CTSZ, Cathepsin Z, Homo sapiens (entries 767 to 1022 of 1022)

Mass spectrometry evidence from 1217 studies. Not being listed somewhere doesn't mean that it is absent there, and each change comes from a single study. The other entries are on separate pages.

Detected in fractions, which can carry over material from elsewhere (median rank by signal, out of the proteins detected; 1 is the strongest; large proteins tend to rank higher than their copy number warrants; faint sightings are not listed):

• liver, microsomes — no. 820 of 3800 (1 study)
• K562 cells, lysosomal insoluble fraction — no. 810 of 3600 (1 study)
• U2OS cells, mitochondria-enriched membranes — no. 850 of 3900 (1 study)
• IMR-90 cells, soluble fraction — no. 1200 of 7100 (1 study)
• foreskin fibroblasts, cytoplasm — no. 1300 of 5900 (1 study)
• metastatic melanoma tissue, extracellular vesicles — no. 1400 of 6000 (1 study)

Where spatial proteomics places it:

• lysosome — U2OS cells, Flp-In 293 cells, MRC-5 cells, fibroblasts, HFFF2 cells, liver, HEK293 cells, SGBS adipocytes, A549 cells

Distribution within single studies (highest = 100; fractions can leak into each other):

• biliary tract cancer cell lines 100, pancreas cancer cell lines 88, pleura cancer cell lines 84, skin cancer cell lines 84, down to soft tissue cancer cell lines 13
• HBMEC/ciB cells crude membranes 100, HBMEC/ciB cells plasma membrane 62, hCMEC/D3 cells crude membranes 48, hCMEC/D3 cells plasma membrane 26
• HCC1954 cells 100, SK-BR-3 cells 63, HCC70 cells 43, HCC1937 cells 38, down to BT-549 cells 16
• T47D cells 100, MDA-MB-157 cells 99, SUM149PT cells 64, HCC38 cells 60, down to MCF7 cells 23
• MDA-MB-231 cells 100, HCC1937 cells 84, MDA-MB-468 cells 57, HCC2157 cells 55, down to SUM185PE cells 35
• hepatocytes 100, Kupffer cells 93, hepatic stellate cells 15, liver sinusoidal endothelial cells 8
• foreskin fibroblasts 100, embryoid bodies 25, induced pluripotent stem cells 18
• HT-29 cells 100, RKO cells 42, induced pluripotent stem cells 18
• foreskin fibroblasts 100, embryoid bodies 44, embryonic stem cells 25
• foreskin fibroblasts 100, embryoid bodies 65, embryonic stem cells 27
• ACHN cells 100, Caki-1 cells 45, ECRF24 cells 36, Caki-2 cells 29, down to A-498 cells 27
• OCI-AML5 cells 100, MM6 cells 79, Mono-Mac-6 cells 75, SKM-1 cells 72, down to HL-60 cells 6
• RPMI-7951 cells 100, SH-4 cells 80, G-361 cells 61, A375 cells 53, down to SK-MEL-1 cells 2
• CCRF-SB cells 100, Kasumi-10 cells 82, COG-LL-356h cells 79, NALM-16 cells 61, down to 697 cells 10
• SU.86.86 cells 100, KYSE-270 cells 82, TT cells 65
• foreskin fibroblasts 100, 2102Ep cells 35
• HUVEC 100, iPSC-derived endothelial cells 75, induced pluripotent stem cells 15
• CAL-33 cells 100, HEK293T cells 4
• stromal vascular fraction 100, white adipose tissue 56, adipocytes 25
• U2OS cells 100, RPE1 cells 42, HCT116 cells 38, HEK293T cells 6
• SNU-387 cells 100, SNU-182 cells 65, PH5CH hepatocytes 36, Hep3B cells 22, down to HepG2 cells 1
• NCI-H2030 cells 100, BLM cells 51, A431 cells 39, NCI-H1975 cells 38, down to SK-MEL-2 cells 13
• SW1990 cells 100, Panc 10.05 cells 60, HPAC cells 47, MIA PaCa-2 cells 45, down to PANC-1 cells 37
• LNCaP cells 100, U2OS cells 94, A549 cells 40, RKO cells 23, down to HepG2 cells 1
• SNU-387 cells 100, SNU-182 cells 65, PH5CH cells 36, PH5CH-LTm cells 29, down to HepG2 cells 1
• GIN8 cells 100, astrocytes 99, GIN31 cells 10
• GIN8 cells membranes 100, astrocytes membranes 46, GIN31 cells membranes 10
• pancreatic stellate cells 100, PANC-1 and stellate cell co-culture 31, PANC-1 cells 20
• pancreatic stellate cells 100, PANC-1 and stellate cell co-culture 29, PANC-1 cells 26
• CaOV3 cells 100, JHOC-5 cells 95, SK-OV-3 cells 92, IGROV1 cells 62, down to ES-2 cells 15
• NOMO-1 cells 100, K562 cells 50, MOLM-16 cells 33
• MCF10A cells 100, MDA-MB-231 cells 67, BT-549 cells 13
• fractions of MDA-MB-231 cells: large extracellular vesicles 100, motile vesicles 71, blebbisomes 67, small extracellular vesicles 27

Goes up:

• 6 Gy irradiation (48 h) vs untreated, in PBRM1 knockout cells [human 1BR3-hTERT immortalized fibroblasts]: 1.8x (n=2)
• 22Rv1 prostate cancer cells vs benign RWPE-1 cells, both in MEM [human 22Rv1 prostate cancer cells vs human RWPE-1 benign prostate epithelial cells]: 3.4x (n=3)
• gemcitabine (20 nM, 24 h) vs untreated [human A375 melanoma cells]: 2.1x (n=3)
• Alzheimer's disease vs age-matched controls [angular gyrus of human brain, sarkosyl-insoluble fraction]: 1.5x (n=44)
• osteogenic induction for 14 days vs growth medium (day 0), mock control cells [human ASC/TERT1 adipose-derived mesenchymal stem cells carrying an empty vector]: 1.5x (n=3)
• hESC-macrophage engraftment vs no macrophages, day 3 [engineered cardiac microtissues from human embryonic stem cell-derived cardiomyocytes and fibroblasts]: 11x (n=7)
• hESC-macrophage engraftment vs no macrophages, day 14 [engineered cardiac microtissues from human embryonic stem cell-derived cardiomyocytes and fibroblasts]: 7.9x (n=9)
• differentiated cells vs stem cells [differentiated epithelial cells of human colon organoids grown in vitro vs stem cells of human colon organoids grown in vitro]: 1.9x (n=3)
• wild-type anastellin (30 µM, 24 h) vs untreated [conditioned basal media from primary human coronary artery smooth muscle cells]: 2x (n=3)
• L37AY40A mutant anastellin (30 µM, 24 h) vs untreated [conditioned basal media from primary human coronary artery smooth muscle cells]: 1.8x (n=3)
• Torin vs DMSO [cultured human cells (FamC set)]: 1.3x (n=4)
• embryoid bodies vs iPSCs [embryoid bodies differentiated from human hi12 iPSCs vs human hi12 induced pluripotent stem cells]: 1.3x (n=3)
• embryoid body differentiation vs undifferentiated stem cells [embryoid bodies differentiated from human H9 embryonic stem cells vs human H9 embryonic stem cells]: 1.7x (n=3)
• embryoid body differentiation vs undifferentiated stem cells [embryoid bodies differentiated from human HS980 embryonic stem cells vs human HS980 embryonic stem cells]: 2.4x (n=3)
• Barrett's esophagus vs normal esophagus [esophageal biopsies from humans]: 2.6x (n=5)
• ATP5MG-tFT expression vs no fusion protein [human HEK293 Flp-In T-REx cells]: 2.9x (n=4)
• COX6B1 knockout vs wild type [human HEK293 cells]: 1.6x (n=3)
• ATP5F1B knockout vs wild type [human HEK293 cells]: 1.8x (n=3)
• SDHA knockout vs control [human HEK293 cells]: 2.7x (n=3)
• 14 days on 2D polystyrene vs day 0 [CD34-positive hematopoietic stem cells from mobilized peripheral blood of healthy donors, expanded in vitro]: 2.5x (n=4)
• 14 days on 3D PDMS scaffolds vs day 0 [CD34-positive hematopoietic stem cells from mobilized peripheral blood of healthy donors, expanded in vitro]: 2.4x (n=4)
• PNPLA3-I148M vs wild-type PNPLA3, both treated with oleic acid for 16 h [human Hep3B hepatoma cells with endogenous PNPLA3 (HiBiT-tagged)]: 1.4x (n=8)
• day 12 of HC3X differentiation vs day 0 undifferentiated [human induced pluripotent stem cells undergoing hepatogenic differentiation]: 12x (n=4)
• venetoclax-azacitidine resistant subline vs parental [human HL-60 acute myeloid leukemia cells]: 10x (n=4)
• sodium butyrate (0.5 mM, 5 days) vs undifferentiated [human HL-60 clone 15 cells]: 1.9x (n=4)
• sodium butyrate plus IL-5 (5 days) vs undifferentiated [human HL-60 clone 15 cells]: 1.7x (n=4)
• PHD2 and GSTP1 double knockout vs control [human HT29 colorectal cancer cells]: 1.8x (n=3)
• ionizing radiation-induced senescence vs proliferating cells [human hTERT RPE-1 retinal pigment epithelial cells]: 2.4x (n=4)
• replicative senescent vs proliferative [NP-40-insoluble fraction of human IMR90 lung fibroblasts]: quantified only in Senescent (n=4)
• replicative senescent vs proliferative [NP-40-soluble fraction of human IMR90 lung fibroblasts]: 1.6x (n=4)
• replicative senescent vs proliferative, both ATP-supplemented [NP-40-soluble fraction of human IMR90 lung fibroblasts]: 1.7x (n=4)
• replicative senescent vs proliferative [total lysate of human IMR90 lung fibroblasts]: 1.8x (n=4)
• replicative senescence vs proliferative [human IMR90 lung fibroblasts]: 1.5x (n=4)
• induced hepatocytes vs iPSCs, both control [induced hepatocytes differentiated from human iPSCs in culture vs human induced pluripotent stem cells]: 7.5x (n=5)
• day 7 of neuronal induction vs undifferentiated iPSCs [human iPSC-derived cells carrying doxycycline-inducible NGN2, cultured feeder-free]: 2x (n=3)
• day 14 of neuronal induction vs undifferentiated iPSCs [human iPSC-derived cells carrying doxycycline-inducible NGN2, cultured feeder-free]: 1.8x (n=3)
• day 60 vs day 5 of maturation, wild type [human iPSC-derived cardiomyocytes]: 2.9x (n=3)
• iPSC-derived endothelial cells (day 21) vs undifferentiated iPSCs [human iPSC-derived endothelial cells vs human induced pluripotent stem cells]: 4.6x (n=3)
• day 17 of differentiation vs day 0 [human induced pluripotent stem cells differentiated into keratinocytes in culture]: 2.7x (n=5)
• day 3 vs day 0 of doxycycline-induced NGN3 differentiation [human NGN3-inducible iPSC-derived neurons (NGN3m line) differentiated in culture]: 1.8x (n=3)
• day 4 of differentiation vs day 0 iPSCs [human Ff-I01 iPSCs differentiated into hepatocyte-like cells in 2D culture]: 1.4x (n=2)
• day 7 of differentiation vs day 0 iPSCs [human Ff-I01 iPSCs differentiated into hepatocyte-like cells in 2D culture]: 2.1x (n=3)
• day 9 of differentiation vs day 0 iPSCs [human Ff-I01 iPSCs differentiated into hepatocyte-like cells in 2D culture]: 3.5x (n=3)
• day 11 of differentiation vs day 0 iPSCs [human Ff-I01 iPSCs differentiated into hepatocyte-like cells in 2D culture]: 4.5x (n=3); this study has 3 more such comparisons
• basal-out suspension culture vs Matrigel culture, both in differentiation medium for 6 days [human jejunal enteroids derived from adult stem cells]: 1.6x (n=4)
• apical-out suspension culture vs Matrigel culture, both in differentiation medium for 6 days [human jejunal enteroids derived from adult stem cells]: 1.8x (n=4)
• PMA vs untreated, in SNORD127-inactivated cells [human K562 cells with SNORD127 gene inactivated]: 2.8x (n=3)
• PMA vs untreated, in SNORD98-inactivated cells [human K562 cells with SNORD98 gene inactivated]: 1.7x (n=4)
• PMA vs untreated, in SNORD91A-inactivated cells [human K562 cells with SNORD91A gene inactivated]: 2.9x (n=4)
• severe alcohol-related hepatitis vs alcohol-related cirrhosis [RIPA-soluble protein fraction of human liver tissue]: 2.2x (n=12)
• LNCaP prostate cancer cells vs benign RWPE-1 cells, both in MEM [human LNCaP prostate cancer cells vs human RWPE-1 benign prostate epithelial cells]: 5.3x (n=3)
• CL1-5 cell line vs CL1-0 cell line [membrane proteins from human lung adenocarcinoma cell lines]: quantified only in CL1-5 (n=3)
• M1 macrophages vs monocytes [monocyte-derived myeloid cells from healthy human blood donors vs monocytes from healthy human blood donors]: 2.4x (n=3)
• M2 macrophages vs monocytes [monocyte-derived myeloid cells from healthy human blood donors vs monocytes from healthy human blood donors]: 2.6x (n=3)
• TGF-β1 (10 days) vs untreated [human MCF10A cells]: 2.2x (n=2)
• long-term estrogen-deprived (LTED) cells in their own estrogen-free medium vs parental cells in normal medium [human MCF7 breast cancer cells]: 2.5x (n=3)
• long-term estrogen deprivation vs parental regular medium [human MCF7 breast cancer cells]: 1.7x (n=3)
• palbociclib (7 days) vs DMSO, in serum-containing medium [human MDA-MB-231 breast cancer cells]: 1.4x (n=2)
• palbociclib (7 days) vs DMSO, serum-free medium for the last 24 h [human MDA-MB-231 breast cancer cells]: 1.7x (n=3)
• formalin-fixed paraffin-embedded vs fresh frozen preservation [WHO grade I meningioma tumour tissue from patients]: 1.8x (n=8)
• YKL-06-102 (24 h) vs DMSO [human MM.1S multiple myeloma cells]: 1.4x (n=2)
• wild-type COX4I1 cDNA vs empty vector [mitochondria isolated from COX4I1-knockout human MOLM-13 leukemia cells]: 1.7x (n=3)
• LPS (1 h) vs untreated [human monocyte-derived dendritic cells differentiated in culture from blood monocytes]: 2.9x (n=5)
• M2a (M-CSF, then IL-4 and IL-13) vs M1 (GM-CSF, then LPS and IFN-γ) [primary human monocyte-derived macrophages differentiated in vitro from blood CD14+ monocytes]: 2.5x (n=4)
• M2c (M-CSF, then IL-10) vs M1 (GM-CSF, then LPS and IFN-γ) [primary human monocyte-derived macrophages differentiated in vitro from blood CD14+ monocytes]: 2.6x (n=4)
• acinar cell carcinoma vs normal [formalin-fixed paraffin-embedded pancreas tissue from people]: 5x (n=9)
• pancreatoblastoma vs normal [formalin-fixed paraffin-embedded pancreas tissue from people]: 8.4x (n=9)
• pancreatic ductal adenocarcinoma vs normal [formalin-fixed paraffin-embedded pancreas tissue from people]: 3.3x (n=9)
• 500 nM brequinar (7 days) vs DMSO [human PaTu-8902 pancreatic cancer cells]: 1.4x (n=3)
• 5 uM brequinar (7 days) vs DMSO [human PaTu-8902 pancreatic cancer cells]: 1.3x (n=3)
• 5 uM brequinar (24 h) vs DMSO [human PaTu-8988T pancreatic cancer cells]: 1.4x (n=3)
• PC3 prostate cancer cells vs benign RWPE-1 cells, both in MEM [human PC3 prostate cancer cells vs human RWPE-1 benign prostate epithelial cells]: 5.1x (n=3)
• IL-1β priming vs unprimed [conditioned medium of placenta-derived mesenchymal stromal cells from human donors]: 1.7x (n=3)
• palbociclib 6 days vs 2 days [human RPE1 cells arrested in G1 with palbociclib]: 1.4x (n=3)
• cysteine-free medium vs complete medium (24 h) [human SKBR3 cells]: 1.9x (n=4)
• 500 nM decitabine vs untreated [human SKOV3-IP1 ovarian cancer cells]: 2.3x (n=3)
• primary ciliary dyskinesia vs cystic fibrosis before therapy [sputum of adults and adolescents]: 1.7x (n=29)
• 4 days vs 0 min of differentiation [human pluripotent stem cells differentiating into cerebral organoids]: 1.4x (n=4)
• 8 days vs 0 min of differentiation [human pluripotent stem cells differentiating into cerebral organoids]: 1.5x (n=4)
• elderly vs young [laser-microdissected substantia nigra of human post-mortem brain]: 1.9x (n=7)
• late-onset Alzheimer's disease vs age-matched cognitively unimpaired older controls [post-mortem middle temporal lobe grey matter from human donors]: 1.6x (n=31)
• PMA-differentiated M0 macrophages vs undifferentiated THP-1 monocytes [PMA-differentiated human THP-1 macrophages vs human THP-1 cells]: 9.5x (n=3)
• M1-like polarization (IFN-gamma + LPS) vs M0 macrophages [PMA-differentiated human THP-1 macrophages]: 1.8x (n=3)
• 2% DMSO vs N2B27 medium without DMSO [human naive pluripotent stem cells differentiated in 2D culture toward trophectoderm]: 3.7x
• recipients 4 weeks after transplantation vs donors before transplantation [urine of people in living kidney transplantation]: 5.4x (n=23)
• recipients 1 year after transplantation vs donors before transplantation [urine of people in living kidney transplantation]: 6.4x (n=4)
• GRASP55 knockout vs wild type [secreted proteins in culture medium of human WI-26 fibroblasts]: 2.4x (n=4)

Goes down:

• auranofin vs untreated control [human A375 melanoma cells]: 1.6x (n=3)
• CR-1-31-B (10 nM, 36 h) vs DMSO [human A375 melanoma cells]: 2.6x (n=4)
• CR-1-31-B (10 nM, 36 h) vs DMSO [BRAF-inhibitor-resistant human A375R melanoma cells selected with PLX4032]: 2.9x (n=4)
• PRDX6 knockdown vs control siRNA [human A549 lung carcinoma cells]: quantified only in Control (n=3)
• Crohn's disease affected area vs control [ascending colon biopsies from pediatric patients]: 1.8x (n=32)
• ulcerative colitis affected area vs control [ascending colon biopsies from pediatric patients]: 1.7x (n=30)
• adipogenic differentiation (14 days) vs undifferentiated [human bone marrow-derived mesenchymal stromal cells expanded in culture]: 2x (n=5)
• BT-549 triple-negative breast cancer cells vs non-tumorigenic MCF-10A cells [human BT-549 breast cancer cells vs human MCF-10A breast epithelial cells]: 7.6x (n=9)
• SARS-CoV-2 infection (24 h) vs mock [human Calu-3 cells]: 1.4x (n=3)
• 0.1% blood spike-in vs no blood [cerebrospinal fluid from human donors]: 1.7x (n=4)
• 1% blood spike-in vs no blood [cerebrospinal fluid from human donors]: 7x (n=4)
• primary colorectal cancer tumour vs normal colon tissue [formalin-fixed paraffin-embedded tissue from colorectal cancer patients]: 1.6x (n=16)
• colorectal cancer tumor vs adjacent normal tissue [colon tissue from colorectal cancer patients]: 1.9x (n=45)
• 1% O2 vs 20% O2 for 7 days [primary human coronary artery endothelial cells cultured for 7 days]: 4.4x (n=5)
• cortical organoids (IDMA medium) vs undifferentiated iPSCs [10-week cortical organoids differentiated from human induced pluripotent stem cells vs human induced pluripotent stem cells (UCLiOO017-A-1 line)]: quantified only in iPSC (n=3)
• 30 days of differentiation vs undifferentiated stem cells [human neocortex-derived neuroepithelial stem cell cultures]: 3.6x (n=3)
• 60 days of differentiation vs undifferentiated stem cells [human neocortex-derived neuroepithelial stem cell cultures]: 2.6x (n=3)
• 90 days of differentiation vs undifferentiated stem cells [human neocortex-derived neuroepithelial stem cell cultures]: 3.7x (n=3)
• 120 days of differentiation vs undifferentiated stem cells [human neocortex-derived neuroepithelial stem cell cultures]: 6x (n=2)
• 10 uM niclosamide vs DMSO [human foreskin fibroblasts (HFF)]: 2.4x (n=3, technical repeats)
• PFN1 overexpression vs empty vector [human NCI-H1299 lung adenocarcinoma cells]: 2.4x (n=3)
• 10 µM tebufenpyrad vs DMSO solvent control, 24 h [culture medium of differentiated human HepaRG cells]: 2.8x (n=3)
• HNF4A DNA-binding domain deletion vs wild type, at day 16 [immature hepatocytes (day 16 of differentiation) derived from human embryonic stem cells]: 1.5x (n=4)
• HCMV infection (48 h) vs mock, in wild-type cells [human HFF-1 foreskin fibroblasts]: 1.9x (n=4)
• Torin2 (24 h) vs DMSO [human HMC3 microglial cells]: 1.9x (n=3)
• MERS-CoV infection (24 h) vs mock [human Huh7 hepatoma cells]: 1.5x (n=3)
• SARS-CoV infection (24 h) vs mock [human Huh7 hepatoma cells]: 1.3x (n=3)
• 5 uM alpha-amanitin (24 h) vs DMSO control [secretome (conditioned medium) of human Huh-7 cells]: 2x (n=2)
• 10 mM FAC vs untreated [human Huh7 hepatoma cells]: 1.6x (n=4)
• 10 mM FAC with copper vs untreated [human Huh7 hepatoma cells]: 1.5x (n=4)
• iPSC 201B7 vs parental dermal fibroblasts [human induced pluripotent stem cells 201B7 vs human dermal fibroblasts HDF1388 in culture]: 10x (n=3)
• lesional psoriasis skin vs healthy control skin [laser-microdissected inner epidermis (excluding stratum corneum) of human skin biopsies]: 1.8x (n=8)
• passage 0 vs day 17 of differentiation [human induced pluripotent stem cells differentiated into keratinocytes in culture]: 2.5x (n=5)
• HSV-1 (MOI 1, 5 days) vs mock infection [human iPSC-derived (KOLF2.1J) neurons differentiated for 21 days]: 1.6x (n=3)
• chronic BRAF-inhibitor resistant vs parental, both DMSO-treated [human K029A melanoma cells]: 5.2x (n=3)
• ATP6V1E1 knockdown vs non-targeting control [lysosomes isolated by Lyso-IP from human K562 CRISPRi cells (total lysosomal extract)]: 7.7x (n=3)
• imatinib-resistant ImR vs parental K562, both drug-free [human K562 chronic myeloid leukemia cells and their imatinib-resistant derivative ImR]: 2x (n=4)
• chromophobe renal cell carcinoma tumour vs adjacent healthy kidney tissue [adjacent non-tumour kidney tissue from patients with chromophobe renal cell carcinoma]: 2.5x (n=10)
• hypoxia (1% O2, 48 h) vs normoxia at day 20 [iPSC-derived kidney organoids at day 20 of differentiation]: 1.7x (n=4)
• day 34 vs day 22 of differentiation [kidney organoids differentiated from human induced pluripotent stem cells]: 1.9x (n=3)
• differentiation day 4 (96 h) vs proliferating myoblasts (day -1) [immortalized human KM155C25 skeletal muscle satellite cells]: 1.3x (n=3)
• hepatocellular carcinoma tumor vs adjacent non-tumor tissue [liver tissue from patients with hepatocellular carcinoma]: 1.5x (n=124)
• compound T (48 h) vs DMSO [human LNCaP cells]: 1.9x (n=3)
• stimulation (anti-CD3/CD28, IL-12, IL-18, 18 h) vs IL-2 only [IL-2 expanded human MAIT cells isolated from blood and cultured]: 2.6x (n=4)
• TR-57 (150 nM, 48 h) vs DMSO vehicle [human MDA-MB-231 triple-negative breast cancer cells]: 1.7x (n=11)
• Plasmax vs DMEM culture medium [human MDA-MB-231BR breast cancer cells]: quantified only in DMEM (n=3)
• CPYPP (10 µM, 24 h) vs untreated [human MDA-MB-435 cells]: 2.1x (n=2)
• hydroxychloroquine vs water control [human MIA PaCa-2 pancreatic cancer cells]: 1.6x (n=3)
• M1 polarization (LPS + IFN-gamma) vs M2 polarization (IL-4 + IL-13) [in vitro polarized macrophages derived from blood monocytes of healthy donors]: 2.7x (n=3)
• CAF-induced MDSC vs immature dendritic cells [monocyte-derived myeloid cells from healthy human blood donors]: 2.9x (n=3)
• IGF1 supplementation vs none, day 3 of differentiation [primary human myotubes differentiated in culture from skeletal muscle myoblasts in serum-free medium]: 1.8x (n=4)
• day 10 vs day 1 of differentiation, without IGF1 [primary human myotubes differentiated in culture from skeletal muscle myoblasts in serum-free medium]: 1.6x (n=4)
• PAR2 agonist AC 264613 (100 µM, 3 h) vs untreated [neutrophil extracellular traps released by human blood neutrophils]: 6x (n=3)
• EZH2 inhibitor vs DMSO [human OCI-Ly18 diffuse large B cell lymphoma cells]: 1.7x (n=4)
• day 59 duct-like organoids vs day 13 pancreatic progenitors [pancreatic cells differentiated in vitro from human embryonic stem cell line HUES8]: 2.2x (n=3)
• signet ring carcinoma cells vs non-cancerous epithelial cells [laser-microdissected cells from formalin-fixed prostate tissue of a patient with signet ring cell carcinoma]: 2.6x (n=3)
• 48 h after enzymatic dissociation vs undissociated monolayer [human induced pluripotent stem cell-derived retinal pigment epithelium monolayers]: 1.4x (n=3)
• enlarged cells vs contact-inhibited cells, both in palbociclib for 6 days [human RPE1 cells arrested in G1 with palbociclib]: 2.8x (n=3)
• synovial sarcoma vs undifferentiated pleomorphic sarcoma [formalin-fixed paraffin-embedded soft tissue sarcoma tumours from patients]: 1.9x (n=8)
• periprosthetic joint infection vs non-infectious arthroplasty failure [sonicate fluid from arthroplasty components removed at revision surgery from people]: 1.7x (n=24)
• SW620 vs SW480 cells [human SW620 colorectal adenocarcinoma cells vs human SW480 colorectal adenocarcinoma cells]: 1.9x (n=3)
• Semliki Forest virus infection vs mock [human THP-1 cells]: 2.1x (n=4)
• TNF plus cycloheximide (24 h) vs before treatment [culture supernatant of human THP-1 cells]: 3.7x (n=4)
• MVA infection (12 h) vs mock-infected (12 h) [PMA-differentiated human THP-1 macrophages]: 1.3x (n=2)
• MVA infection with cytosine arabinoside (12 h) vs mock-infected (12 h) [PMA-differentiated human THP-1 macrophages]: 1.3x (n=2)
• chloroquine vs untreated [small extracellular vesicles from human triple-negative breast cancer cells]: 1.5x (n=3)
• DON vs untreated [human U1 promonocytic cells latently infected with HIV-1]: 1.3x (n=3)
• DON plus prostratin vs untreated [human U1 promonocytic cells latently infected with HIV-1]: 1.7x (n=3)
• 32 °C vs 37 °C in non-silencing control cells [human U-2 OS osteosarcoma cells]: 2.3x (n=4)
• 32 °C vs 37 °C in CPSF6 knockdown cells [human U-2 OS osteosarcoma cells]: 2.4x (n=4)
• TNF plus Smac mimetic plus IDN-6556 (7 h) vs untreated [culture supernatant of human U937 cells]: 3.1x (n=4)

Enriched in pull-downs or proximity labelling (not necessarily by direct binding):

• V5-MX2 pull-down vs V5-EGFP pull-down, both after IFNα [anti-V5 pull-downs from human A549 cells expressing doxycycline-induced V5-tagged proteins]: quantified only in MX2 IFN (n=3)
• TMEM192-HA Lyso-IP of wild type cells vs cells without HA tag [anti-HA Lyso-IP from human ARPE19 cells]: quantified only in wild type (n=4)
• x-alk-TA probe with UV vs without UV [neutravidin pull-downs of clicked probe-labeled proteins from human epithelial cancer cells]: 13x (n=4)
• N-terminally FLAG-HA-tagged FAM98A pull-down vs parental cells without construct [anti-FLAG pull-downs from human HEK Flp-In T-REx 293 cells]: 2.1x (n=3)
• C-terminally FLAG-HA-tagged FAM98B pull-down vs parental cells without construct [anti-FLAG pull-downs from human HEK Flp-In T-REx 293 cells]: 2x (n=3)
• anti-p62 immunoprecipitation vs IgG control, trisomy 13 cells with bafilomycin A1 [immunoprecipitates from human HCT116 colon carcinoma cells]: quantified only in 13/3 p62 BafA1 (n=4)
• anti-p62 immunoprecipitation vs IgG control, tetrasomy 5 cells with bafilomycin A1 [immunoprecipitates from human HCT116 colon carcinoma cells]: quantified only in 5/4 p62 BafA1 (n=4)
• ATP5MG-tFT pull-down vs ILE-Deg-tFT pull-down [GFP-Trap pull-downs from human HEK293 Flp-In T-REx cells]: quantified only in ATP5MG-tFT (n=4)
• TMEM192-3xHA vs TMEM192-2xFLAG IP, in parental cells [lysosome immunoprecipitations from human 293T cells expressing tagged TMEM192]: quantified only in PAR HA LysoIP (n=4)
• TMEM192-3xHA vs TMEM192-2xFLAG IP, in TECPR2 mutant cells [lysosome immunoprecipitations from human 293T cells expressing tagged TMEM192]: quantified only in MUT HA LysoIP (n=4)
• FLAG-AXL pull-down vs empty vector pull-down [anti-FLAG pull-downs from human HKE3 cells]: 2.5x (n=6)
• Ac4GalNAz-labelled pull-down vs vehicle (DMSO) pull-down [streptavidin pull-downs of newly synthesized extracellular matrix proteins from human NCI-H358 lung carcinoma cell tumoroids]: quantified only in tumoroid Ac4GalNAz (n=4)
• 3D spheres enriched for cancer stem cells vs adherent 2D culture [primary high-grade serous ovarian cancer cells derived from patient ascites and cultured ex vivo]: 2x (n=10)
• HA-FLAG-CCNF pull-down vs HA-FLAG-TBC1D7 pull-down [anti-HA pull-downs from human SH-SY5Y cells stably expressing HA-FLAG-tagged proteins]: quantified only in CCNF bait (n=3)

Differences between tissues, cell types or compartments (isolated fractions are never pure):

• embryonal carcinoma cells vs foreskin fibroblasts [Homo sapiens]: 2.7x lower (n=3)
• late vs early endosomes, infected without amphotericin B [Homo sapiens A549 cells]: 6.5x higher (n=3)
• primary adipocytes vs stromal vascular fraction [Homo sapiens]: 3.7x lower (n=7)
• blood outgrowth endothelial cells vs umbilical vein endothelial cells, both untreated [Homo sapiens]: 2.3x higher (n=3)
• immune-enriched vs tumor-enriched cellular neighborhood [archival FFPE triple-negative breast cancer tissue, laser-microdissected cellular neighborhoods]: 2.5x higher (n=4)
• nucleus vs cytosol, resting cells [Homo sapiens CD4+ T cells]: 3.5x lower (n=3)
• membrane/organelle fraction vs cytosol, resting cells [Homo sapiens CD4+ T cells]: 1.7x lower (n=3)
• CD8+ T cells vs B cells [Homo sapiens]: 4.9x lower (n=4)
• isolated cerebral vessels vs bulk cortical tissue [cortical brain tissue of healthy adult humans]: 4x higher (n=4)
• extracellular vesicles vs input CSF [Homo sapiens cerebrospinal fluid]: 4.9x lower (n=2, technical repeats)
• exomeres vs extracellular vesicle pellet, 2D culture [conditioned medium of human DiFi colorectal cancer cells]: 10x higher (n=3)
• supermeres vs extracellular vesicle pellet, 2D culture [conditioned medium of human DiFi colorectal cancer cells]: 20x higher (n=3)
• supermeres vs extracellular vesicle pellet, 3D culture [conditioned medium of human DiFi colorectal cancer cells]: 3.8x higher (n=3)
• embryonic stem cells vs foreskin fibroblasts [Homo sapiens]: quantified only in Fibroblasts (n=3)
• fibroblastic foci vs IPF alveoli [laser-capture microdissected formalin-fixed lung tissue from humans]: 2.3x lower (n=12)
• fibroblasts vs iPSCs [Homo sapiens]: 5.5x higher (n=3)
• foreskin fibroblasts vs H9 embryonic stem cells [Homo sapiens]: 4x higher (n=3)
• foreskin fibroblasts vs HS980 embryonic stem cells [Homo sapiens]: 3.6x higher (n=3)
• plasma membrane vs crude membrane in HBMEC/ciB cells [Homo sapiens HBMEC/ciB cells]: 1.6x lower (n=3)
• HBMEC/ciB vs hCMEC/D3 plasma membrane [Homo sapiens plasma membrane]: 2.3x higher (n=3)
• plasma membrane vs crude membrane in hCMEC/D3 cells [Homo sapiens hCMEC/D3 cells]: 1.9x lower (n=3)
• immortalized HCMEC/D3 cells vs primary HBMVEC [Homo sapiens]: 3.1x lower (n=3)
• HCT116 vs HCT15 cells, both with BSA vehicle [Homo sapiens]: 2.2x higher (n=6)
• hepatic stellate cells vs hepatocytes [Homo sapiens]: 6.2x lower (n=3)
• HepG2 cells vs PH5CH hepatocytes [Homo sapiens]: 530x lower (n=3)
• HLE cells vs PH5CH hepatocytes [Homo sapiens]: quantified only in PH5CH (n=3)
• HT-29 cells vs iPSCs [Homo sapiens]: 5.4x higher (n=3)
• HUVECs vs iPSCs [Homo sapiens]: 6.8x higher (n=3)
• hiPS cells vs HEK293 cells, both carrying inducible KRAB-dCas9 [Homo sapiens]: 3.2x higher (n=3)
• neurites vs somata, wild-type ZNF804A [Homo sapiens iPSC-derived cortical neurons]: 3.6x lower (n=5)
• KURAMOCHI vs OVSAHO cells [Homo sapiens]: 3.2x higher (n=6)
• KURAMOCHI vs CAOV3 cells [Homo sapiens]: 1.9x lower (n=6)
• liver sinusoidal endothelial cells vs hepatocytes [Homo sapiens]: 12x lower (n=3)
• low-density vs normal-density neutrophils, both from G-CSF-treated donors [Homo sapiens]: 1.9x lower (n=6)
• MCF-7 vs HEK293 cells [Homo sapiens]: 23x lower (n=3)
• MoVes vs small EVs [extracellular vesicles from human MDA-MB-231 breast cancer cells]: 2.7x higher (n=3)
• monocytes vs CD8+ T cells [Homo sapiens]: 46x higher (n=4)
• nucleus vs cytosol [human neural stem cells]: 3.8x lower (n=4)
• islets vs exocrine tissue, non-pregnant [Homo sapiens]: 2.6x higher (n=6)
• regulatory T cells vs conventional CD4+ T cells [Homo sapiens]: 1.6x higher (n=3)
• RKO cells vs iPSCs [Homo sapiens]: 2.3x higher (n=3)
• visceral vs subcutaneous adipose tissue [Homo sapiens]: 1.8x lower (n=32)
• whole adipose tissue vs stromal vascular fraction [Homo sapiens]: 1.7x lower (n=7)

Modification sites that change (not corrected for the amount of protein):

• K166 acetylation (Q9UBR2): HDAC3 knockout with catalytically inactive HDAC3 vs wild type [human HAP1 cells]: 1.6x higher (n=3)